== Integrator complex subunit 1 (INTS1) in Homo sapiens (entries 1 to 283 of 566) ==

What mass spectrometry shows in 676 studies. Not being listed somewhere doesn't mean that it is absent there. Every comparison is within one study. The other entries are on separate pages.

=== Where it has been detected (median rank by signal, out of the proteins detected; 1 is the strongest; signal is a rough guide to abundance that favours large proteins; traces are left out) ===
• bronchial epithelial cells; rank 130 of 3700 (1 study)
• blood neutrophils; rank 230 of 4500 (3 studies, 74 to 1800)
• D283 Med cells; rank 560 of 9600 (1 study)
• VL-17A cells; rank 460 of 6100 (1 study)
• MDA-MB-231-LM2 cells; rank 560 of 5600 (1 study)
• HBLAK cells; rank 370 of 2400 (1 study)
• JJN-3 cells; rank 730 of 8400 (1 study)
• TEX cells; rank 660 of 6800 (1 study)
• DKFZ-BT40 cells; rank 640 of 5600 (1 study)
• NCI-H1568 cells; rank 720 of 7200 (1 study)
• SK-BR-3 cells; rank 650 of 5600 (1 study)
• enteroids; rank 790 of 6300 (1 study)
• OCI-Ly1 cells; rank 890 of 7900 (1 study)
• NCI-H929 cells; rank 980 of 8500 (1 study)
• KYSE-270 cells; rank 970 of 8300 (1 study)
• urothelial cells (Homo sapiens with BK polyomavirus); rank 970 of 7500 (1 study)
• urothelial cells; rank 990 of 7500 (1 study)
• intestinal epithelial cell monolayers; rank 890 of 5500 (1 study)
• NALM-6 cells; rank 1100 of 8100 (1 study)
• cervical squamous cell carcinoma cells; rank 1000 of 6300 (1 study)
• renal proximal tubular epithelial cells (Homo sapiens with BK polyomavirus); rank 1100 of 7500 (1 study)
• DKFZ-BT66 cells; rank 970 of 5700 (1 study)
• renal proximal tubular epithelial cells; rank 1100 of 7500 (1 study)
• N/TERT-1 keratinocytes; rank 1100 of 6900 (1 study)
• RC-K8 cells; rank 1200 of 7800 (1 study)
• VM-Cub-1 cells; rank 710 of 2400 (1 study)
• iPSC-derived neuronal cells; rank 1300 of 7600 (1 study)
• BT-20 cells; rank 1400 of 8100 (1 study)
• GP2d cells; rank 1200 of 6200 (1 study)
• iPSC-derived neural cells; rank 1400 of 8300 (1 study)
• MUTZ-3 cells; rank 1000 of 4200 (1 study)
• HT-1080 cells; rank 1500 of 8200 (3 studies, 1200 to 3500)
• giant cell tumor of bone cells; rank 1400 of 7000 (1 study)
• SU.86.86 cells; rank 1500 of 7900 (1 study)
• HL-60 cells; rank 1300 of 5700 (3 studies, 660 to 1700)
• LS180 cells; rank 1800 of 11000 (1 study)
• cultured breast cell line; rank 1400 of 6900 (1 study)
• TIG-3 cells; rank 1400 of 6700 (1 study)
• THP-1 macrophages (Homo sapiens with Vaccinia virus); rank 1500 of 7200 (1 study)
• ovarian clear cell carcinoma cells; rank 1400 of 6100 (1 study)
• CD34+ hematopoietic stem/progenitor cells; rank 1500 of 7000 (1 study)
• 1321N1 cells; rank 1900 of 11000 (1 study)
• SK-MEL-28 cells; rank 1900 of 11000 (1 study)
• SW1990 cells; rank 1500 of 7000 (1 study)
• A549 cells (Homo sapiens with Simian adenovirus Y25 with Severe acute respiratory syndrome coronavirus 2); rank 1500 of 6400 (1 study)
• COR-L24 cells; rank 1700 of 8500 (1 study)
• pleura; rank 1400 of 5500 (1 study)
• SNU-C5 cells (Homo sapiens with Escherichia coli); rank 1800 of 9100 (1 study)
• skeletal muscle fibers; rank 1000 of 2800 (2 studies, 850 to 1200)
• hCMEC/D3 cells; rank 1500 of 5500 (2 studies, 1200 to 1700)
• cultured cancer cells; rank 1800 of 8300 (1 study)
• mesenchymal stem cells; rank 1700 of 6900 (2 studies, 960 to 2400)
• T47D cells; rank 1500 of 5900 (3 studies, 440 to 3600)
• KBM-7 cells; rank 1800 of 7500 (1 study)
• TT cells; rank 1800 of 8100 (1 study)
• kidney tubular epithelial cells; rank 2000 of 9200 (1 study)
• Huh7 cells (Homo sapiens with MERS coronavirus); rank 1700 of 6900 (1 study)
• T24 cells; rank 1600 of 5700 (3 studies, 1500 to 3900)
• MCF7 and T47D cells; rank 1800 of 7400 (1 study)
• SNU-C5 cells; rank 1900 of 8000 (1 study)
• GSC456 glioblastoma stem cells; rank 1800 of 7000 (1 study)
• Huh7 xenograft tumor (Homo sapiens with Mus musculus); rank 1400 of 4400 (1 study)
• MEG-01 cells; rank 1800 of 7300 (2 studies, 1500 to 2100)
• colorectal cancer organoids; rank 1700 of 6300 (2 studies, 1400 to 1900)
• QBI-293 cells; rank 1800 of 7000 (1 study)
• K029A cells; rank 1700 of 6600 (1 study)
• MEL202 R625G-DEG cells; rank 1900 of 7900 (1 study)
• Ishikawa cells; rank 1800 of 6800 (1 study)
• urinary bladder; rank 850 of 1600 (1 study)
• mesangial cells; rank 1800 of 6800 (1 study)
• vertebra bone marrow; rank 1600 of 5400 (1 study)
• Flp-In T-REx 293 cells; rank 2000 of 8300 (1 study)
• embryonic stem cells; rank 1900 of 7200 (5 studies, 1200 to 4300)
• LNCaP AI cells; rank 1800 of 6700 (1 study)
• embryoid bodies; rank 1900 of 7200 (1 study)
• A-498 cells; rank 1900 of 7400 (1 study)
• dermal microvascular endothelial cells; rank 1800 of 6700 (2 studies, 1700 to 2000)
• osteosarcoma cells; rank 1900 of 7100 (1 study)
• iPSC-derived cardiac cells; rank 1800 of 6800 (1 study)
• 1BR3-hTERT cells; rank 1900 of 7400 (1 study)
• A549 cells (Homo sapiens with Influenza A virus); rank 2100 of 8600 (3 studies, 1600 to 3700)
• LM2 cells; rank 1900 of 7400 (1 study)
• iPSC-derived astrocytes; rank 1900 of 6900 (3 studies, 1700 to 4200)
• ARPE-19 cells; rank 2100 of 8300 (1 study)
• peripheral blood AML blasts; rank 1700 of 5500 (1 study)
• A549 cells (Homo sapiens with Human adenovirus C serotype 5); rank 1700 of 5600 (1 study)
• Ewing sarcoma xenograft tumors (Homo sapiens with Mus musculus); rank 1700 of 5600 (1 study)
• cancer cell lines; rank 1900 of 6900 (2 studies, 1600 to 2300)
• HPAC cells; rank 1800 of 6100 (1 study)
• fibroblasts (Homo sapiens with Murine respirovirus); rank 2000 of 7300 (1 study)
• osteoblasts; rank 2000 of 7100 (1 study)
• MCF-7 cells; rank 1900 of 6700 (16 studies, middle half 1500 to 3100)
• hESC-derived organoids; rank 2000 of 7200 (1 study)
• AML cells; rank 1800 of 5800 (4 studies, 610 to 2800)
• Huh7 cells (Homo sapiens with SARS coronavirus); rank 1900 of 6500 (1 study)
• MDA-MB-468 cells; rank 1900 of 6700 (3 studies, 620 to 2800)
• liver sinusoidal endothelial cells; rank 2000 of 6800 (1 study)
• ML-2 cells; rank 1800 of 5800 (1 study)
• organotypic epidermis; rank 2000 of 6700 (1 study)
• umbilical vein endothelial cells; rank 1900 of 5900 (2 studies, 1800 to 2000)
• skull; rank 1700 of 5100 (1 study)
• LS1034 cells; rank 2200 of 7900 (1 study)
• CHME3 cells; rank 1500 of 3800 (1 study)
• intestine; rank 1300 of 2600 (1 study)
• B cells; rank 1700 of 4900 (2 studies, 1700 to 1800)
• A549-hACE2 cells (Homo sapiens with Severe acute respiratory syndrome coronavirus 2); rank 2000 of 6700 (1 study)
• peripheral blood leukemia cells; rank 1900 of 5600 (3 studies, 1600 to 2200)
• CD4+ T cells; rank 2200 of 7700 (2 studies, 1700 to 2700)
• bone marrow plasma cells; rank 1900 of 5900 (1 study)
• SUM159PT cells; rank 2000 of 6000 (4 studies, 440 to 2400)
• SW620 cells; rank 2100 of 6800 (3 studies, 520 to 3200)
• Huh7 cells (Homo sapiens with Severe acute respiratory syndrome coronavirus 2); rank 2200 of 7600 (1 study)
• SK-N-BE(2) cells (Homo sapiens with Human alphaherpesvirus 3); rank 1900 of 5600 (1 study)
• brain endothelial cells; rank 2400 of 8500 (1 study)
• PL-21 cells; rank 2000 of 5700 (1 study)
• HFFF2 cells (Homo sapiens with Human betaherpesvirus 5); rank 2100 of 6800 (1 study)
• induced pluripotent stem cells; rank 2300 of 7700 (15 studies, middle half 2100 to 3100)
• HaCaT cells; rank 2400 of 8400 (3 studies, 2400 to 4200)
• PNT1A cells; rank 1900 of 5300 (1 study)
• 293T cells (Homo sapiens with Severe acute respiratory syndrome coronavirus 2); rank 2300 of 7600 (1 study)
• A549-hACE2 cells; rank 2100 of 6700 (1 study)
• 293T cells; rank 2300 of 7600 (1 study)
• OE33 cells; rank 1900 of 5500 (1 study)
• MDA-MB-435 cells; rank 1200 of 2000 (1 study)
• WaGa cells (Homo sapiens with Merkel cell polyomavirus); rank 1700 of 4200 (1 study)
• skeletal muscle; rank 1900 of 5100 (1 study)
• MelJuSo cells; rank 1900 of 5000 (2 studies, 1700 to 2100)
• nasal epithelium ALI culture (Homo sapiens with Severe acute respiratory syndrome coronavirus 2); rank 1800 of 4300 (1 study)
• GAMG cells; rank 2200 of 7000 (2 studies, 2200 to 2300)
• HMy2.C1R cells; rank 2400 of 7700 (1 study)
• RKO cells; rank 2200 of 6500 (6 studies, 460 to 3000)
• bone marrow mesenchymal stem cells; rank 2000 of 5500 (2 studies, 1600 to 2400)
• EOL-1 cells; rank 2100 of 5900 (1 study)
• aortic endothelial cells; rank 2500 of 8600 (1 study)
• OCI-AML5 cells; rank 2100 of 5900 (1 study)
• NCI-H2030 cells; rank 2100 of 6200 (1 study)
• ME-1 cells; rank 2100 of 5800 (1 study)
• lentoid bodies; rank 2500 of 8700 (1 study)
• Caco-2 cells; rank 2300 of 6800 (3 studies, 1700 to 2700)
• kidney endothelial cells; rank 2500 of 8500 (1 study)
• HFFF2 cells; rank 2200 of 6700 (1 study)
• glioma stem cells; rank 2300 of 7000 (3 studies, 2000 to 2400)
• SKM-1 cells; rank 2100 of 6000 (1 study)
• neural stem cells; rank 2500 of 8400 (2 studies, 1900 to 3200)
• lung endothelial cells; rank 2600 of 8500 (1 study)
• medulloblastoma tumor; rank 2500 of 8300 (1 study)
• PSN1 cells; rank 2600 of 8900 (1 study)
• JeKo-1 cells; rank 2100 of 5500 (1 study)
• Hep3B2.1-7 cells; rank 2300 of 6600 (1 study)
• A673 cells; rank 2200 of 5900 (2 studies, 1800 to 2500)
• EBC-1 cells; rank 2400 of 7100 (1 study)
• UT-7 cells; rank 2200 of 5900 (1 study)
• HCCLM3 cells; rank 2200 of 5800 (1 study)
• KG-1a cells; rank 2200 of 6000 (1 study)
• HEK293T cells (Homo sapiens with Severe acute respiratory syndrome coronavirus 2); rank 2100 of 5200 (1 study)
• SET-2 cells; rank 2200 of 5900 (1 study)
• gastric cancer cell lines; rank 2500 of 7500 (1 study)
• RH36 cells; rank 1900 of 4300 (1 study)
• naive T cells; rank 2100 of 5400 (1 study)
• nasal epithelium ALI culture; rank 1900 of 4300 (1 study)
• low-grade serous ovarian cancer cells; rank 1700 of 3400 (1 study)
• SD-1 cells; rank 2200 of 5700 (1 study)
• MO3.13 cells; rank 1600 of 3200 (1 study)
• MOLM-13 cells; rank 2500 of 7600 (2 studies, 2000 to 3000)
• pancreatic cancer cells; rank 2300 of 6300 (3 studies, 1300 to 2700)
• MM6 cells; rank 2200 of 5900 (1 study)
• liver endothelial cells; rank 2700 of 8400 (1 study)
• AML blasts; rank 2200 of 5800 (2 studies, 2200 to 2300)
• bone marrow stromal stem cells; rank 1800 of 3700 (1 study)
• SIG-M5 cells; rank 2200 of 5800 (1 study)
• Panc 10.05 cells; rank 2200 of 5500 (1 study)
• PLB-985 cells; rank 2300 of 5900 (1 study)
• OCI-AML2 cells; rank 2100 of 5200 (2 studies, 2000 to 2300)
• lymphoma cell lines; rank 2800 of 9100 (1 study)
• melanoma; rank 2500 of 7400 (2 studies, 2400 to 2700)
• exocrine pancreas; rank 2200 of 5800 (2 studies, 2100 to 2400)
• RS4;11 cells; rank 2300 of 5800 (1 study)
• U1 cells (Homo sapiens with Human immunodeficiency virus 1); rank 2400 of 6400 (1 study)
• Flp-In 293 cells; rank 2600 of 7700 (1 study)
• tumor pericytes; rank 2200 of 5600 (1 study)
• OCI-AML3 cells; rank 2300 of 6000 (1 study)
• AsPC-1 cells; rank 2200 of 5300 (2 studies, 1700 to 2700)
• monocytes (Homo sapiens with Zika virus); rank 1600 of 2800 (1 study)
• A549 cells (Homo sapiens with Influenza B virus); rank 2200 of 5300 (1 study)
• PC-3 cells; rank 2500 of 6600 (8 studies, middle half 2000 to 3000)
• iPSC-derived cardioids; rank 2000 of 4600 (1 study)
• H9 embryonic stem cells; rank 2000 of 4600 (1 study)
• KG-1 cells; rank 2400 of 6000 (1 study)
• memory T cells; rank 2300 of 5500 (1 study)
• SH-SY5Y cells; rank 2600 of 7500 (13 studies, middle half 1800 to 3100)
• induced neurons; rank 2700 of 7600 (3 studies, 1800 to 3400)
• BT-549 cells; rank 2600 of 7200 (2 studies, 1800 to 3400)
• fibroblasts (Homo sapiens with Human betaherpesvirus 5); rank 2500 of 6900 (1 study)
• T-ALL cells; rank 2100 of 4800 (2 studies, 1100 to 3100)
• U2OS cells; rank 2500 of 6700 (11 studies, middle half 1700 to 2900)
• cardiac endothelial cells; rank 2800 of 8400 (1 study)
• LS174T cells; rank 2400 of 6000 (1 study)
• iPSC-derived microglia; rank 2500 of 6700 (2 studies, 1600 to 3400)
• Mono-Mac-6 cells; rank 2400 of 6000 (1 study)
• H1299 cells; rank 2700 of 7500 (2 studies, 2400 to 3000)
• NB4 cells; rank 2200 of 4900 (2 studies, 1900 to 2400)
• NB1 cells; rank 2800 of 8300 (2 studies, 1900 to 3800)
• HCT116 cells; rank 2400 of 6000 (23 studies, middle half 1700 to 2600)
• HEL92.1.7 cells; rank 2400 of 5800 (1 study)
• PeTa cells; rank 1900 of 3700 (1 study)
• Huh7 cells; rank 2700 of 7400 (9 studies, middle half 1900 to 3100)
• DLD-1 cells; rank 2800 of 7800 (4 studies, 1400 to 4800)
• HEK293 Flp-In cells; rank 2900 of 8400 (1 study)
• myotubes; rank 2200 of 4800 (1 study)
• KM12 cells; rank 2600 of 6700 (1 study)
• medulloblastoma; rank 2800 of 7700 (2 studies, 2500 to 3100)
• U937 cells; rank 2400 of 5800 (5 studies, 1200 to 3000)
• SaOS-2 cells; rank 2300 of 5400 (2 studies, 2300 to 2400)
• MV4-11 cells; rank 2600 of 6700 (5 studies, 930 to 4300)
• HaCaT cells (Homo sapiens with Human alphaherpesvirus 1); rank 2400 of 5800 (1 study)
• HLE-B3 cells; rank 2200 of 4600 (1 study)
• MOLT-4 cells; rank 2400 of 5600 (2 studies, 1900 to 2800)
• SW1463 cells; rank 3000 of 8600 (1 study)
• pancreatic islets; rank 2400 of 5800 (2 studies)
• MFM223 and MDA-MB-231 cells; rank 2700 of 6900 (1 study)
• U-87 MG cells; rank 2800 of 7400 (3 studies, 220 to 4200)
• pericytes; rank 2600 of 6500 (1 study)
• BT-474 cells; rank 2500 of 6100 (3 studies, 400 to 3300)
• blood outgrowth endothelial cells; rank 2900 of 8300 (1 study)
• C-28/I2 cells; rank 2000 of 3800 (1 study)
• pelvis bone marrow; rank 2400 of 5500 (1 study)
• OVCAR-8 cells; rank 2600 of 6300 (2 studies, 1600 to 3500)
• A375 cells; rank 2500 of 6000 (12 studies, middle half 2100 to 3100)
• IGROV1 cells; rank 2300 of 5200 (1 study)
• prostate cancer cells; rank 3000 of 8400 (2 studies, 2100 to 3900)
• MM.1S cells; rank 2700 of 6800 (5 studies, 1100 to 4300)
• patient-derived tumoroids; rank 2700 of 6600 (1 study)
• iPSC-derived neurons; rank 2800 of 7500 (4 studies, 1600 to 4700)
• Ewing sarcoma cells; rank 2800 of 7300 (1 study)
• tumor; rank 2600 of 6200 (1 study)
• 22Rv1 cells; rank 2500 of 6000 (5 studies, 1600 to 3300)
• stem cell-derived cerebral organoids; rank 2500 of 5600 (1 study)
• K562 cells; rank 2600 of 6200 (17 studies, middle half 2100 to 3400)
• Calu-3 cells (Homo sapiens with Severe acute respiratory syndrome coronavirus 2); rank 2800 of 7400 (3 studies, 2700 to 4700)
• glioblastoma stem cells; rank 1600 of 2500 (1 study)
• HFFF-TERT fibroblasts; rank 2700 of 6900 (2 studies, 1800 to 3700)
• HMC3 cells; rank 3000 of 8100 (2 studies, 2300 to 3700)
• colon organoids; rank 2400 of 5400 (2 studies, 1900 to 3000)
• SCC13 cells; rank 2200 of 4400 (1 study)
• NT2-D1 cells; rank 2300 of 4800 (1 study)
• foreskin fibroblasts; rank 2800 of 7200 (1 study)
• H441 cells; rank 2900 of 7700 (2 studies, 2500 to 3300)
• MKL-1 cells (Homo sapiens with Merkel cell polyomavirus); rank 2100 of 3900 (1 study)
• Merkel cell carcinoma xenograft tumor (Homo sapiens with Mus musculus); rank 3500 of 11000 (1 study)
• MDA-MB-231 cells; rank 2600 of 5900 (16 studies, middle half 2200 to 3200)
• HFFF-TERT fibroblasts (Homo sapiens with Vaccinia virus); rank 2800 of 6900 (2 studies, 1900 to 3700)
• vertebra; rank 2600 of 5700 (1 study)
• skin tumor; rank 2700 of 6500 (1 study)
• SK-N-BE(2) cells; rank 2800 of 6600 (2 studies, 1800 to 3700)
• monocytes; rank 1800 of 2800 (1 study)
• WM239A cells; rank 2900 of 7200 (1 study)
• LNCaP cells; rank 2700 of 6300 (5 studies, 1100 to 3600)
• Kasumi-1 cells; rank 2500 of 5200 (2 studies, 2100 to 2800)
• SNU-423 cells; rank 2800 of 6600 (1 study)
• fibroblasts; rank 2900 of 7300 (3 studies, 2000 to 2900)
• THP-1 cells; rank 2600 of 5900 (12 studies, middle half 2000 to 3100)
• peripheral blood mononuclear cells; rank 2600 of 5900 (3 studies, 920 to 3200)
• HFFF-TERT fibroblasts (Homo sapiens with Human betaherpesvirus 5); rank 2900 of 7000 (2 studies, 2600 to 3100)
• NCI-H660 cells; rank 3400 of 9500 (1 study)
• peripheral blood leukocytes; rank 2200 of 4100 (1 study)
• EA.hy926 cells; rank 3100 of 7900 (2 studies, 2700 to 3500)
• THP-1 cells (Homo sapiens with Semliki Forest virus); rank 2400 of 4900 (1 study)
• HepG2 cells; rank 2900 of 7200 (15 studies, middle half 2000 to 3800)
• OECM-1 cells; rank 2800 of 6700 (1 study)
• HAP1 cells; rank 2900 of 7100 (11 studies, middle half 1800 to 3300)
• MNT-1 cells; rank 2600 of 5800 (2 studies, 2400 to 2900)
• breast; rank 2700 of 5900 (1 study)
• MCF10A cells; rank 3000 of 7200 (5 studies, 510 to 4000)
• BxPC-3 cells; rank 2000 of 3400 (2 studies)
• LM3 cells; rank 2600 of 5300 (1 study)
• RD cells; rank 3100 of 7700 (2 studies, 2400 to 3800)
• placenta barrier model; rank 3000 of 7000 (1 study)
• MAST109 cells; rank 3300 of 8700 (1 study)
• KCNR cells; rank 3300 of 8700 (1 study)
• sperm; rank 2700 of 5600 (2 studies, 1300 to 4000)
• MIA PaCa-2 cells; rank 2800 of 6100 (7 studies, 1700 to 4300)
• CD8+ CAR-T cells; rank 2900 of 6400 (1 study)
• HEL cells; rank 2600 of 5500 (1 study)